Cdipt, CDP-diacylglycerol--inositol 3-phosphatidyltransferase in Rattus norvegicus

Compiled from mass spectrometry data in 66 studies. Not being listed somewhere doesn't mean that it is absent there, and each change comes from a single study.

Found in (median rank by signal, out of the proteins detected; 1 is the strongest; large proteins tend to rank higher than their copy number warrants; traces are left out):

cerebral cortex	#270 of 3900 (1 study)
cultured neuronal cells	#490 of 6300 (1 study)
glomerulus	#590 of 6200 (1 study)
INS-1E cells	#970 of 10000 (1 study)
kidney tubules	#840 of 5900 (1 study)
Sertoli cells	#720 of 4400 (1 study)
prostate	#720 of 3900 (1 study)
spinal cord	#870 of 5500 (4 studies, 770 to 3500)
lung	#940 of 5100 (3 studies, 940 to 2300)
biotube graft	#550 of 1600 (1 study)
trigeminal ganglion	#1300 of 4800 (1 study)
cardiac fibroblasts	#1000 of 2800 (1 study)
cerebellum molecular layer	#1400 of 5100 (1 study)
blood	#770 of 1400 (1 study)
heart left ventricle	#1400 of 3900 (1 study)
brain	#1400 of 3300 (5 studies, 990 to 1800)
hippocampus	#1700 of 4800 (7 studies, 1300 to 2700)
medial prefrontal cortex	#1700 of 4500 (1 study)
cerebellar white matter	#1800 of 4900 (1 study)
PC12 cells	#1500 of 3600 (1 study)
frontal cortex	#1800 of 4800 (1 study)
medial amygdala	#1800 of 4500 (1 study)
bone marrow mesenchymal stromal cells	#2300 of 7300 (1 study)
neocortex	#1600 of 3300 (1 study)
primary hepatocytes	#1300 of 2200 (1 study)
INS-1 832/13 cells	#1600 of 3200 (1 study)
cochlea	#1400 of 2000 (1 study)
cardiomyocyte-neuron co-culture	#1500 of 2500 (1 study)
primitive heart tube	#2700 of 7100 (1 study)
cortical neurons	#1900 of 3300 (2 studies, 1200 to 2500)
kidney	#2300 of 5100 (5 studies, 1700 to 3100)
oligodendrocyte precursor cells	#1900 of 3400 (1 study)
spleen	#1800 of 2600 (1 study)
heart primordium	#3000 of 7200 (1 study)
atrial cardiomyocytes	#2300 of 4400 (1 study)
cardiomyocytes	#2000 of 3000 (3 studies, 780 to 2000)
heart	#2500 of 4600 (5 studies, 1300 to 3500)
RCS cells	#2100 of 3400 (1 study)
thymus	#2300 of 3800 (1 study)
liver	#2200 of 3600 (4 studies, 1100 to 2800)
spermatocytes	#2500 of 4300 (1 study)
left atrium	#2900 of 5600 (1 study)
astrocytes	#2500 of 3700 (1 study)
lateral septum	#2600 of 3800 (1 study)
spermatids	#2700 of 4200 (1 study)
INS-1 cells	#3000 of 4600 (1 study)
left ventricle	#3300 of 5400 (1 study)
NR8383 cells	#3500 of 6000 (1 study)
right atrium	#3500 of 5700 (1 study)
nucleus accumbens	#3700 of 5900 (2 studies, 2900 to 4500)
neurointermediate lobe of pituitary	#4200 of 7400 (2 studies, 3900 to 4600)

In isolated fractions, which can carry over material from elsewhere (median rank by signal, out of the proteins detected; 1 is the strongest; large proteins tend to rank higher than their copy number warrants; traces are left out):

INS-1E cells, membranes	#350 of 9300 (1 study)
brain, synaptic vesicles	#350 of 3200 (1 study)
liver, microsomes	#1000 of 5400 (1 study)
INS-1E cells, nucleus	#1400 of 9300 (1 study)

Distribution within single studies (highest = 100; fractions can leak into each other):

brain 100, lung 76, kidney 24, liver 23, down to testis 10
lung 100, kidney 64, testis 19
fractions of INS-1E cells: membranes 100, whole 34, nucleus 28, cytoplasm 1

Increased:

angiotumoroids of primary rat breast tumor cells co-cultured with adipose-derived microvascular fragments in low-attachment culture vs spheroids of primary rat breast tumor cells grown in low-attachment culture; angiotumoroid (tumor cells plus microvascular fragments) vs tumor cell spheroid: 1.7× (n=4)

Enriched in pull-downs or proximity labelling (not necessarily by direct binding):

anti-HA pull-downs from rat INS-1E cells; Tent5a wild-type pull-down vs uninduced control pull-down: quantified only in Tent5a WT (n=4)
anti-HA pull-downs from rat INS-1E cells; catalytically inactive Tent5a M1 pull-down vs uninduced control pull-down: quantified only in Tent5a M1 (n=4)
RFP-Trap pull-downs from neonatal rat ventricular myocytes; PDE2A2-mCherry pull-down vs mCherry alone: quantified only in PDE2A2 bait (n=3)

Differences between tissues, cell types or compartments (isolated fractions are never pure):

Rattus norvegicus INS-1E cells; cytoplasm vs total lysate: 57× lower (n=3)
Rattus norvegicus INS-1E cells; membrane fraction vs total lysate: 2.4× higher (n=3)
Rattus norvegicus; kidney vs lung: 2.8× lower (n=8, technical repeats)
Rattus norvegicus; liver vs brain: 4.5× lower (n=8, technical repeats)
Rattus norvegicus; testis vs liver, both fresh frozen: 3× lower (n=4)